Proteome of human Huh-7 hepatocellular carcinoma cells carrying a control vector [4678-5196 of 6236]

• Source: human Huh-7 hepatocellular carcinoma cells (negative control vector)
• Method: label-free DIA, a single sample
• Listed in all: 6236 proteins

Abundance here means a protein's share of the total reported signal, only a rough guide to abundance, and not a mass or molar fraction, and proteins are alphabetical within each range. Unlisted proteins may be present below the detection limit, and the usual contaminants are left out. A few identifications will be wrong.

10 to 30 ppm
AAMDC; ABCC2; ABHD5; ABTB2; ACSL1; ACTBL2; ADAM17; ADARB1; ADD2; AFF4; AFTPH; AGAP3.
AGTPBP1; AIG1; AJUBA; AKAP9; AKT1; ALDH3A1; ALG13; ALKBH4; AMFR; AMOTL2; AMZ2; ANGEL2.
ANKRD28; ANKRD54; ANO10; ARHGAP12; ARHGAP45; ARHGEF28; ARL6; ASPM; ATF7; ATG2B; ATP6AP2; ATPAF1.
ATR; ATXN1L; AURKA; AVEN; B4GAT1; BBX; BCAM; BCAS3; BCAT1; BCKDHB; BLOC1S3; BPHL.
BRD7; BRD8; BRMS1; BTN2A1; C11orf98; C15orf40; C17orf75; C1orf50; C2orf49; C3; C5orf22; CA5B.
CAAP1; CACTIN; CALCOCO1; CAMK1D; CAMK2D; CAMKK1; CAMSAP3; CASC3; CASP1; CCDC137; CCDC186; CCDC90B.
CCNA2; CDAN1; CDCA5; CDK13; CDK5RAP1; CDPF1; CEP131; CEP170B; CGAS; CHD2; CHID1; CHST14.
CHST3; CHUK; CKAP2; CLDND1; CLK4; CLN3; CMIP; CNNM4; CNPY4; COG1; COG3; COIL.
COMMD2; COMMD7; COQ5; COQ8A; COX19; CPNE2; CPPED1; CRTC3; CSNK1E; CTIF; CTNNB1; CXCR4.
CXXC1; DCAKD; DCTD; DCUN1D4; DEPDC7; DHRS1; DHRS3; DICER1; DIS3L; DLG5; DMAC2; DMAC2L.
DNAAF2; DNAJC1; DOCK1; DOCK10; DROSHA; DTNBP1; DTX2; EAF1; ECT2; EFR3A; ELF1; ELL.
EOGT; EPCAM; EPHX2; EPS8L3; ERCC6; F3; FAH; FAM234A; FAM234B; FAM76B; FAM83H; FARP2.
FASTKD3; FBN2; FBXL18; FBXO3; FBXW9; FCHO2; FEZ2; FNTB; FOXK2; FPGS; FRYL; FSTL1.
FXN; FZD6; GAK; GATD1; GDAP2; GGA1; GLTP; GMEB2; GNB1L; GOLGA5; GPAT4; GPC1.
GPR108; GPS2; GRAMD1A; GRB10; GSE1; GTF2H1; GTF2H3; GTPBP2; GTPBP3; GTPBP6; GTSE1; H6PD.
HAUS2; HAUS7; HDDC3; HEBP2; HECTD3; HJURP; HLCS; HMOX1; HOMER3; HOOK1; HPSE; HSPA12A.
HSPA2; HTT; IBA57; IBTK; IFRD2; IGSF8; IL6ST; ING4; INPP1; INTS12; INTS9; IP6K1.
IQGAP3; IQSEC1; ITCH; ITPR2; JMY; KAT14; KAT8; KCNAB2; KCNJ18/KCNJ12; KCNK1; KCTD15; KCTD9.
KIAA1143; KIAA1191; KIAA1549; KIF13A; KIF15; KIF18A; KIF18B; KIF3A; KIF3B; KLHL11; KMT2A; KNL1.
KNTC1; LAMB3; LDAH; LDB1; LENG1; LIG4; LIX1L; LMBRD2; LMF2; LOXL2; LPCAT2; LPGAT1.
LRRC8D; LYRM7; MACO1; MAN2B1; MAPK8; MARK3; MED12; MED16; MED21; MED28; MED30; METTL14.
MGAT1; MID1IP1; MIEF1; MINK1; MKNK1; MLST8; MLYCD; MOB2; MPI; MPP7; MRC2; MRGBP.
MRM1; MRPL20; MRPL42; MRPS16; MSI2; MSMO1; MTF2; MTG2; MUC1; MXRA7; MYD88; NADSYN1.
NCCRP1; NDRG2; NDUFA6; NDUFAF7; NDUFAF8; NEIL2; NF1; NF2; NFU1; NGLY1; NGRN; NHS.
NIPA1; NMT2; NPNT; NR2C2AP; NRBF2; NRDE2; NSD2; NSMCE3; NT5E; NTAN1; NUDT15; NUDT16.
NUDT8; NUP58; OARD1; OBSL1; OMA1; OPA3; ORC6; OSBPL2; OSBPL3; OSMR; PACC1; PAK1.
PANK4; PARL; PDE6D; PECR; PEDS1; PEX1; PEX12; PHF10; PHKA1; PHKG2; PIAS1; PIEZO1.
PIP4P1; PISD; PKP4; PLEKHF2; PLEKHO2; PNKP; PNPLA8; PPIC; PPIP5K2; PPM1H; PPP1R3D; PPP2R2D.
PRKAB2; PRRC1; PSMB10; PSMC3IP; PSMG3; PTDSS2; PTPN9; QSER1; RAB12; RAB20; RAB22A; RAB3IP.
RAB8B; RABEP2; RABGEF1; RAD51AP1; RAI1; RALGAPB; RALGPS2; RAP1GAP; RASAL2; RB1; RB1CC1; RBFA.
RBIS; RBM7; RDH10; REEP3; REL; RELB; RFFL; RFX1; RFX5; RIOK1; RIPK2; RNF13.
RNF5; ROBO1; RP9; RPP38; RPS19BP1; RRM2B; RRP7A; RSBN1L; RTN4IP1; RXRA; SCIN; SCNM1.
SDSL; SELENOO; SEMA3B; SEMA3C; SETDB1; SEZ6L2; SGMS1; SH3BP4; SH3D19; SIN3B; SIRT2; SIRT5.
SLAIN2; SLBP; SLC12A6; SLC19A1; SLC20A1; SLC25A17; SLC25A25; SLC26A6; SLC27A3; SLC38A7; SLC5A6; SLU7.
SMAD1; SMOC1; SMPD1; SNAP47; SNX15; SPAST; SPTY2D1; SRBD1; STAM2; STAMBP; STK25; STRN4.
STX18; STX2; STXBP5; SUMF1; SUSD2; SUV39H1; SYNC; SYNJ1; SYNRG; TAB2; TACSTD2; TAF5.
TAF5L; TAF6L; TAF8; TANGO6; TBC1D22A; TBC1D5; TBP; TCEAL5/TCEAL3; TCP11L1; TDP1; TDRD7; TESC.
TFAP4; THTPA; TIMMDC1; TIMP3; TJAP1; TLE5; TLK1; TLN2; TMEM120A; TMEM201; TMUB2; TMX4.
TNFAIP8; TNRC6B; TPCN1; TPRKB; TRAF4; TRAPPC11; TRAPPC12; TRAPPC8; TREX1; TRIM24; TRIM3; TRMT61B.
TSC1; TSC2; TSPAN3; TTF1; TTI2; TTN; TUT7; TXNIP; TYW3; UBE2F; UBE3B; UBIAD1.
UBTD2; UIMC1; UNC119B; UNC13D; UNC93B1; UPRT; UQCC4; USP25; USP34; USP4; VHL; VMA12.
VPS13A; VPS37A; VPS37B; VPS41; VPS72; WASHC3; WDCP; WDR41; WDR62; WDR7; WDTC1; WRAP73.
XIAP; XPA; XYLB; YEATS4; ZBED1; ZBTB11; ZBTB4; ZBTB7B; ZCCHC4; ZFYVE21; ZMYM2; ZNF408.
ZNF593; ZRSR2P1/ZRSR2; ZWILCH.